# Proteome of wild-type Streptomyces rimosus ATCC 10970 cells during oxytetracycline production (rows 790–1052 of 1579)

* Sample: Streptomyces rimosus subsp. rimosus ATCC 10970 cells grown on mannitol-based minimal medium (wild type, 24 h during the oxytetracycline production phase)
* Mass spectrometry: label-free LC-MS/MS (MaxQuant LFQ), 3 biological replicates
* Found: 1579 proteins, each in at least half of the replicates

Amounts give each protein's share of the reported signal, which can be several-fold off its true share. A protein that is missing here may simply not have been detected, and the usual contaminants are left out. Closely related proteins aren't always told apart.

790. 3-phenylpropionate/cinnamic acid dioxygenase ferredoxin subunit (SRIMR7_31530) — 130 ppm
791. Pyridoxal phosphate homeostasis protein (SRIMR7_30645) — 130 ppm
792. UvrABC system protein A (SRIMR7_16715) — 130 ppm
793. Trehalose import ATP-binding protein SugC (SRIMR7_16330) — 130 ppm
794. Putative L,D-transpeptidase LppS precursor (SRIMR7_14640) — 130 ppm
795. Cytochrome P450 107B1 (SRIMR7_06080) — 130 ppm
796. Ubiquinone/menaquinone biosynthesis C-methyltransferase UbiE (SRIMR7_21885) — 130 ppm
797. Glutamine--fructose-6-phosphate aminotransferase [isomerizing] (SRIMR7_26250) — 130 ppm
798. UDP-N-acetylglucosamine--N-acetylmuramyl-(pentapeptide) pyrophosphoryl-undecaprenol N-acetylglucosamine transferase (SRIMR7_30625) — 130 ppm
799. Nicotinate phosphoribosyltransferase pncB1 (SRIMR7_25670) — 130 ppm
800. DUF5063 domain-containing protein (SRIMR7_18115) — 130 ppm
801. phage T7 F exclusion suppressor FxsA (SRIMR7_01135) — 130 ppm
802. Phosphatase (SRIMR7_28965) — 130 ppm
803. CobQ/CobB/MinD/ParA nucleotide binding domain protein (SRIMR7_10690) — 130 ppm
804. PhoH-like protein (SRIMR7_27470) — 130 ppm
805. Putative GTP cyclohydrolase 1 type 2 (SRIMR7_28880) — 130 ppm
806. Zinc ribbon domain protein (SRIMR7_28345) — 130 ppm
807. putative response regulatory protein (SRIMR7_30270) — 130 ppm
808. tRNA (adenine(58)-N(1))-methyltransferase TrmI (SRIMR7_33390) — 130 ppm
809. Riboflavin biosynthesis protein RibF (SRIMR7_10695) — 130 ppm
810. SPFH domain / Band 7 family protein (SRIMR7_17905) — 130 ppm
811. Deoxyribonucleoside regulator (SRIMR7_34485) — 130 ppm
812. Sensory transduction protein regX3 (SRIMR7_24900) — 130 ppm
813. Riboflavin synthase (SRIMR7_34595) — 130 ppm
814. Alpha/beta hydrolase family protein (SRIMR7_31860) — 130 ppm
815. Chloramphenicol phosphotransferase-like protein (SRIMR7_35090) — 130 ppm
816. Ribosomal silencing factor RsfS (SRIMR7_27235) — 130 ppm
817. TQXA domain-containing protein (SRIMR7_26685) — 130 ppm
818. Putative short-chain type dehydrogenase/reductase (SRIMR7_34710) — 130 ppm
819. Epimerase family protein (SRIMR7_30045) — 120 ppm
820. ski2-like helicase (SRIMR7_04570) — 120 ppm
821. Maleylpyruvate isomerase family mycothiol-dependent enzyme (SRIMR7_34890) — 120 ppm
822. Ultraviolet N-glycosylase/AP lyase (SRIMR7_17795) — 120 ppm
823. diadenosine tetraphosphatase (SRIMR7_19365) — 120 ppm
824. Proline iminopeptidase (SRIMR7_31750) — 120 ppm
825. tRNA N6-adenosine threonylcarbamoyltransferase (SRIMR7_22560) — 120 ppm
826. Beta-lactamase hydrolase-like protein (SRIMR7_23970) — 120 ppm
827. Tyrosine--tRNA ligase (SRIMR7_32010) — 120 ppm
828. Nicotinate-nucleotide--dimethylbenzimidazole phosphoribosyltransferase (SRIMR7_30145) — 120 ppm
829. Aminopeptidase N (SRIMR7_31080) — 120 ppm
830. PTS-dependent dihydroxyacetone kinase, dihydroxyacetone-binding subunit DhaK (SRIMR7_35155) — 120 ppm
831. Glutamine-binding periplasmic protein precursor (SRIMR7_13040) — 120 ppm
832. R3H domain protein (SRIMR7_19695) — 120 ppm
833. Glutathione-binding protein GsiB precursor (SRIMR7_13660) — 120 ppm
834. Daunorubicin/doxorubicin resistance ATP-binding protein DrrA (SRIMR7_15780) — 120 ppm
835. NAD(P)-specific glutamate dehydrogenase (SRIMR7_11780) — 120 ppm
836. FHA domain-containing protein FhaB (SRIMR7_19860) — 120 ppm
837. Chaperone protein DnaJ (SRIMR7_20715) — 120 ppm
838. DUF3027 domain-containing protein (SRIMR7_16030) — 120 ppm
839. SRIMR7_27180 — 120 ppm
840. Thymidylate kinase (SRIMR7_17635) — 120 ppm
841. Shikimate kinase (SRIMR7_34335) — 120 ppm
842. Diaminopimelate epimerase (SRIMR7_10245) — 120 ppm
843. 3-dehydroshikimate dehydratase (SRIMR7_26405) — 120 ppm
844. 50S ribosomal protein L35 (SRIMR7_33610) — 120 ppm
845. glmZ(sRNA)-inactivating NTPase (SRIMR7_31400) — 120 ppm
846. Polyphosphate kinase (SRIMR7_16465) — 110 ppm
847. Xanthine dehydrogenase molybdenum-binding subunit (SRIMR7_26805) — 110 ppm
848. putative HTH-type transcriptional regulator RhmR (SRIMR7_11370) — 110 ppm
849. MbtH-like protein (SRIMR7_26650) — 110 ppm
850. FK506-binding protein (SRIMR7_33445) — 110 ppm
851. Uncharacterized protein (SRIMR7_25230) — 110 ppm
852. Uncharacterized protein (SRIMR7_31455) — 110 ppm
853. Dimodular nonribosomal peptide synthase (SRIMR7_04350) — 110 ppm
854. Deoxyuridine 5-triphosphate nucleotidohydrolase (SRIMR7_09890) — 110 ppm
855. Gas vesicle structural protein (SRIMR7_32515) — 110 ppm
856. Organic hydroperoxide resistance protein OhrB (SRIMR7_28095) — 110 ppm
857. Fumarate hydratase class II (SRIMR7_14190) — 110 ppm
858. DUF3618 domain-containing protein (SRIMR7_25800) — 110 ppm
859. NYN domain protein (SRIMR7_30740) — 110 ppm
860. LOG family protein YvdD (SRIMR7_13830) — 110 ppm
861. Virulence protein (SRIMR7_38380) — 110 ppm
862. UDP-glucose 4-epimerase (SRIMR7_24400) — 110 ppm
863. N-acetyl-gamma-glutamyl-phosphate reductase (SRIMR7_33845) — 110 ppm
864. Arginase (SRIMR7_07080) — 110 ppm
865. L-aspartate oxidase (SRIMR7_17155) — 110 ppm
866. Putative phenylalanine aminotransferase (SRIMR7_19355) — 110 ppm
867. D-ribose transporter subunit RbsB (SRIMR7_07695) — 110 ppm
868. Putative pterin-4-alpha-carbinolamine dehydratase (SRIMR7_06870) — 110 ppm
869. Stress response protein SCP2 (SRIMR7_31295) — 110 ppm
870. FHA domain-containing protein FhaA (SRIMR7_19865) — 110 ppm
871. Glucose 1-dehydrogenase 2 (SRIMR7_31925) — 110 ppm
872. Acetyl-/propionyl-coenzyme A carboxylase alpha chain (SRIMR7_26275) — 110 ppm
873. Dihydroorotate dehydrogenase (quinone) (SRIMR7_34405) — 110 ppm
874. transcriptional repressor MprA (SRIMR7_12405) — 110 ppm
875. S-adenosyl methyltransferase (SRIMR7_05735) — 110 ppm
876. Putative DNA ligase-like protein (SRIMR7_08175) — 110 ppm
877. N-carbamoyl-D-amino acid hydrolase (SRIMR7_07420) — 110 ppm
878. Phthiocerol synthesis polyketide synthase type I PpsC (SRIMR7_20025) — 110 ppm
879. DNA gyrase subunit B (SRIMR7_10075) — 110 ppm
880. ESAT-6-like protein (SRIMR7_06830) — 110 ppm
881. preprotein translocase subunit SecF (SRIMR7_34240) — 100 ppm
882. Lipoprotein (SRIMR7_24565) — 100 ppm
883. Oligopeptide transport ATP-binding protein OppF (SRIMR7_14005) — 100 ppm
884. Riboflavin biosynthesis protein RibD (SRIMR7_34590) — 100 ppm
885. Maleylpyruvate isomerase family mycothiol-dependent enzyme (SRIMR7_20165) — 100 ppm
886. Choline-binding protein precursor (SRIMR7_17245) — 100 ppm
887. Succinyl-diaminopimelate desuccinylase (SRIMR7_13835) — 100 ppm
888. Ribonuclease 3 (SRIMR7_11260) — 100 ppm
889. putative polyketide biosynthesis zinc-dependent hydrolase BaeB (SRIMR7_27455) — 100 ppm
890. Sporulation-control protein spo0M (SRIMR7_32155) — 100 ppm
891. Fatty acyl-CoA reductase (SRIMR7_36700) — 100 ppm
892. Cold shock protein ScoF (SRIMR7_07410) — 100 ppm
893. General stress protein 69 (SRIMR7_06280) — 100 ppm
894. Penicillin-binding protein A (SRIMR7_19845) — 100 ppm
895. 3-ketoacyl-CoA thiolase (SRIMR7_24710) — 100 ppm
896. Linear gramicidin synthase subunit B (SRIMR7_17600) — 100 ppm
897. Endonuclease/Exonuclease/phosphatase family protein (SRIMR7_36410) — 100 ppm
898. Mycothiol-dependent maleylpyruvate isomerase metal-binding domain-containing protein (SRIMR7_37675) — 100 ppm
899. C-methyltransferase CouO (SRIMR7_13055) — 100 ppm
900. Delta-aminolevulinic acid dehydratase (SRIMR7_21485) — 100 ppm
901. molybdopterin-guanine dinucleotide biosynthesis protein MobA (SRIMR7_20010) — 100 ppm
902. 15-cis-phytoene desaturase (SRIMR7_05805) — 100 ppm
903. 3-oxoadipyl-CoA/3-oxo-5,6-dehydrosuberyl-CoA thiolase (SRIMR7_08715) — 100 ppm
904. Steroid C26-monooxygenase (SRIMR7_12760) — 99 ppm
905. Ribonuclease PH (SRIMR7_25745) — 99 ppm
906. Acetyltransferase (GNAT) family protein (SRIMR7_06550) — 98 ppm
907. Thermophilic serine proteinase precursor (SRIMR7_10645) — 98 ppm
908. YtxH domain-containing protein (SRIMR7_27935) — 98 ppm
909. Prolyl oligopeptidase family protein (SRIMR7_07140) — 98 ppm
910. HTH-type transcriptional repressor KstR2 (SRIMR7_07220) — 98 ppm
911. phosphodiesterase YaeI (SRIMR7_17860) — 97 ppm
912. Anti-sigma-B factor antagonist (SRIMR7_24865) — 97 ppm
913. Sulfide dehydrogenase [flavocytochrome c] flavoprotein chain precursor (SRIMR7_23955) — 97 ppm
914. Methionyl-tRNA formyltransferase (SRIMR7_34470) — 97 ppm
915. 3-oxoacyl-[acyl-carrier-protein] reductase FabG (SRIMR7_36110) — 97 ppm
916. putative S-adenosyl-L-methionine-dependent methyltransferase (SRIMR7_30545) — 96 ppm
917. Putative oxidoreductase (SRIMR7_21895) — 96 ppm
918. 2,3-dehydroadipyl-CoA hydratase (SRIMR7_14665) — 96 ppm
919. Xylulose kinase (SRIMR7_27930) — 96 ppm
920. putative bifunctional SAT/APS kinase (SRIMR7_08315) — 95 ppm
921. LPXTG cell wall anchor domain-containing protein (SRIMR7_12775) — 95 ppm
922. enterobactin exporter EntS (SRIMR7_00920) — 95 ppm
923. 30S ribosomal protein S18 (SRIMR7_19570) — 93 ppm
924. 3-oxoacyl-[acyl-carrier-protein] synthase 2 (SRIMR7_28170) — 93 ppm
925. Arginine decarboxylase (SRIMR7_36830) — 92 ppm
926. LexA repressor (SRIMR7_10195) — 92 ppm
927. Anti-sigma factor RsrA (SRIMR7_13390) — 92 ppm
928. Succinate dehydrogenase/Fumarate reductase transmembrane subunit (SRIMR7_15080) — 91 ppm
929. 1-pyrroline-5-carboxylate dehydrogenase (SRIMR7_19975) — 91 ppm
930. Zinc-type alcohol dehydrogenase-like protein (SRIMR7_20335) — 90 ppm
931. Aminodeoxyfutalosine synthase (SRIMR7_21795) — 89 ppm
932. MIO-dependent tyrosine 2,3-aminomutase (SRIMR7_04865) — 89 ppm
933. Potassium-transporting ATPase A chain (SRIMR7_09875) — 89 ppm
934. Tryptophan synthase alpha chain (SRIMR7_30905) — 89 ppm
935. 1-pyrroline-5-carboxylate dehydrogenase (SRIMR7_11600) — 88 ppm
936. Dihydrolipoyl dehydrogenase (SRIMR7_25625) — 87 ppm
937. Methionine aminopeptidase 1 (SRIMR7_22430) — 87 ppm
938. preprotein translocase subunit SecY (SRIMR7_22420) — 87 ppm
939. SPOR domain-containing protein (SRIMR7_29605) — 87 ppm
940. Histidinol-phosphatase (SRIMR7_13445) — 87 ppm
941. Acetate operon repressor (SRIMR7_07780) — 86 ppm
942. Sulfite reductase [ferredoxin] (SRIMR7_08300) — 85 ppm
943. Spermatogenesis-associated protein 20-like TRX domain-containing protein (SRIMR7_14525) — 85 ppm
944. Glutamine--fructose-6-phosphate aminotransferase [isomerizing] (SRIMR7_22510) — 85 ppm
945. AsnC family protein (SRIMR7_11315) — 85 ppm
946. Phosphoserine phosphatase RsbU (SRIMR7_00545) — 85 ppm
947. Nucleopolyhedrovirus P10 family protein (SRIMR7_31895) — 85 ppm
948. Fibronectin-binding protein (FBP) (SRIMR7_15120) — 84 ppm
949. Decarboxylase NovR (SRIMR7_00735) — 84 ppm
950. Taurine--pyruvate aminotransferase (SRIMR7_10960) — 84 ppm
951. Bifunctional enzyme CysN/CysC (SRIMR7_08325) — 84 ppm
952. Putative aliphatic sulfonates-binding protein precursor (SRIMR7_08335) — 84 ppm
953. Uracil-DNA glycosylase (SRIMR7_36120) — 84 ppm
954. Asp23/Gls24 family envelope stress response protein (SRIMR7_31910) — 83 ppm
955. Aspartyl/glutamyl-tRNA(Asn/Gln) amidotransferase subunit C (SRIMR7_11750) — 83 ppm
956. Molybdopterin adenylyltransferase (SRIMR7_24050) — 83 ppm
957. 4-hydroxy-3-methylbut-2-en-1-yl diphosphate synthase (SRIMR7_05780) — 83 ppm
958. Tat pathway signal sequence domain protein (SRIMR7_31635) — 82 ppm
959. Uncharacterized protein (SRIMR7_12960) — 82 ppm
960. 3-oxoacyl-[acyl-carrier-protein] reductase FabG1 (SRIMR7_32025) — 82 ppm
961. 5-aminovalerate aminotransferase DavT (SRIMR7_20935) — 82 ppm
962. Pyrimidine monooxygenase RutA (SRIMR7_09150) — 81 ppm
963. Methionine aminopeptidase 2 (SRIMR7_29600) — 81 ppm
964. Carbamoyl-phosphate synthase L chain, ATP binding domain (SRIMR7_08375) — 81 ppm
965. Glutaryl-CoA dehydrogenase (SRIMR7_12725) — 81 ppm
966. Guanylate kinase (SRIMR7_34420) — 81 ppm
967. hypothetical protein (SRIMR7_11105) — 81 ppm
968. Methionine import ATP-binding protein MetN (SRIMR7_33975) — 81 ppm
969. HTH-type transcriptional regulator NmtR (SRIMR7_36165) — 80 ppm
970. Nudix hydrolase domain-containing protein (SRIMR7_19435) — 79 ppm
971. DUF2017 domain-containing protein (SRIMR7_25680) — 79 ppm
972. Peroxyureidoacrylate/ureidoacrylate amidohydrolase RutB (SRIMR7_36825) — 79 ppm
973. DNA-binding transcriptional repressor FabR (SRIMR7_22895) — 79 ppm
974. AIM24 family protein (SRIMR7_08645) — 79 ppm
975. Murein DD-endopeptidase MepH precursor (SRIMR7_26015) — 78 ppm
976. UDP-N-acetylmuramoylalanine--D-glutamate ligase (SRIMR7_30615) — 78 ppm
977. Isoaspartyl peptidase precursor (SRIMR7_06530) — 78 ppm
978. Quinone oxidoreductase 1 (SRIMR7_12100) — 77 ppm
979. N5-carboxyaminoimidazole ribonucleotide synthase (SRIMR7_24920) — 77 ppm
980. Histidine-specific methyltransferase EgtD (SRIMR7_05045) — 77 ppm
981. Ornithine aminotransferase (SRIMR7_15195) — 77 ppm
982. DNA gyrase subunit A (SRIMR7_10015) — 77 ppm
983. hypothetical protein (SRIMR7_42450) — 77 ppm
984. Nucleoid-associated protein Lsr2 (SRIMR7_21060) — 77 ppm
985. oxidative stress defense protein (SRIMR7_31100) — 77 ppm
986. Demethylmenaquinone methyltransferase (SRIMR7_07025) — 76 ppm
987. Nucleic acid/nucleotide deaminase of polymorphic system toxin (SRIMR7_10590) — 76 ppm
988. Coenzyme A biosynthesis bifunctional protein CoaBC (SRIMR7_34430) — 76 ppm
989. Metal-dependent HD superfamily phosphohydrolase (SRIMR7_16130) — 75 ppm
990. NADH pyrophosphatase (SRIMR7_13590) — 75 ppm
991. Inner membrane amino-acid ABC transporter permease protein YecS (SRIMR7_13045) — 75 ppm
992. AP-4-A phosphorylase (SRIMR7_34150) — 75 ppm
993. YCII-related domain protein (SRIMR7_36490) — 75 ppm
994. Lactate 2-monooxygenase (SRIMR7_36960) — 74 ppm
995. ski2-like helicase (SRIMR7_33485) — 74 ppm
996. Transcriptional regulator ClgR (SRIMR7_16760) — 74 ppm
997. Methylmalonyl-CoA mutase small subunit (SRIMR7_06385) — 74 ppm
998. DUF4232 domain-containing protein (SRIMR7_17040) — 74 ppm
999. Trehalose-phosphate phosphatase (SRIMR7_16215) — 74 ppm
1000. acetyltransferase (SRIMR7_27680) — 73 ppm
1001. Glycine dehydrogenase (decarboxylating) (SRIMR7_35890) — 73 ppm
1002. L,D-TPase catalytic domain-containing protein (SRIMR7_04550) — 73 ppm
1003. Resuscitation-promoting factor RpfA precursor (SRIMR7_24600) — 73 ppm
1004. Succinyl-diaminopimelate desuccinylase (SRIMR7_07145) — 73 ppm
1005. Catalase (SRIMR7_14210) — 73 ppm
1006. putative ABC transporter ATP-binding protein (SRIMR7_16585) — 72 ppm
1007. Glucokinase (SRIMR7_30375) — 72 ppm
1008. Pyrimidine-specific ribonucleoside hydrolase RihB (SRIMR7_37850) — 72 ppm
1009. putative poly(glycerol-phosphate) alpha-glucosyltransferase (SRIMR7_25290) — 72 ppm
1010. Nucleotidyltransferase (SRIMR7_00015) — 72 ppm
1011. Bifunctional protein HldE (SRIMR7_08450) — 72 ppm
1012. Adenine phosphoribosyltransferase (SRIMR7_34245) — 72 ppm
1013. Thiamine-phosphate synthase (SRIMR7_30500) — 71 ppm
1014. NmrA-like family protein (SRIMR7_26220) — 71 ppm
1015. Nitrogen regulatory protein P-II (SRIMR7_11175) — 71 ppm
1016. Oligopeptide transport ATP-binding protein OppD (SRIMR7_14010) — 70 ppm
1017. NADP-dependent fatty aldehyde dehydrogenase (SRIMR7_31725) — 70 ppm
1018. Diaminopimelate decarboxylase (SRIMR7_19195) — 70 ppm
1019. putative HTH-type transcriptional regulator (SRIMR7_20605) — 70 ppm
1020. Precorrin-4 C(11)-methyltransferase (SRIMR7_20355) — 70 ppm
1021. Peptidase propeptide and YPEB domain protein (SRIMR7_08755) — 69 ppm
1022. Cupin (SRIMR7_27855) — 69 ppm
1023. prephenate dehydrogenase (SRIMR7_32390) — 69 ppm
1024. Alkanal monooxygenase alpha chain (SRIMR7_36920) — 68 ppm
1025. 2-C-methyl-D-erythritol 2,4-cyclodiphosphate synthase (SRIMR7_16365) — 68 ppm
1026. PTS system fructose-specific EIIABC component (SRIMR7_23895) — 68 ppm
1027. Alkyl hydroperoxide reductase subunit C (SRIMR7_14270) — 68 ppm
1028. Levodione reductase (SRIMR7_06410) — 68 ppm
1029. Acyl-CoA thioesterase 2 (SRIMR7_04575) — 67 ppm
1030. L-arabinolactonase (SRIMR7_33130) — 67 ppm
1031. Putative thioredoxin-2 (SRIMR7_27985) — 67 ppm
1032. Demethylrebeccamycin-D-glucose O-methyltransferase (SRIMR7_04660) — 67 ppm
1033. Glucitol operon repressor (SRIMR7_34950) — 67 ppm
1034. D-alanine aminotransferase (SRIMR7_34075) — 67 ppm
1035. Cytochrome P450 107B1 (SRIMR7_06490) — 66 ppm
1036. Mannosylglycerate hydrolase (SRIMR7_24110) — 66 ppm
1037. Histidine ammonia-lyase (SRIMR7_14655) — 66 ppm
1038. DinB superfamily protein (SRIMR7_35320) — 66 ppm
1039. Glycerophosphoryl diester phosphodiesterase precursor (SRIMR7_33950) — 65 ppm
1040. Cytidylate kinase (SRIMR7_32395) — 65 ppm
1041. Antibiotic biosynthesis monooxygenase (SRIMR7_09390) — 65 ppm
1042. Uncharacterized protein (SRIMR7_31250) — 65 ppm
1043. Uncharacterized protein (SRIMR7_26020) — 65 ppm
1044. hypothetical protein (SRIMR7_34365) — 65 ppm
1045. Cold shock protein ScoF (SRIMR7_10295) — 65 ppm
1046. Thioredoxin-like fold domain-containing protein (SRIMR7_30705) — 64 ppm
1047. Phosphoserine phosphatase (SRIMR7_32065) — 64 ppm
1048. acyl-CoA synthetase (SRIMR7_25025) — 64 ppm
1049. Putative 2-hydroxyacid dehydrogenase YoaD (SRIMR7_04835) — 64 ppm
1050. tRNA pseudouridine synthase B (SRIMR7_10700) — 64 ppm
1051. Multiple sugar-binding protein precursor (SRIMR7_16225) — 64 ppm
1052. Ribokinase (SRIMR7_28120) — 64 ppm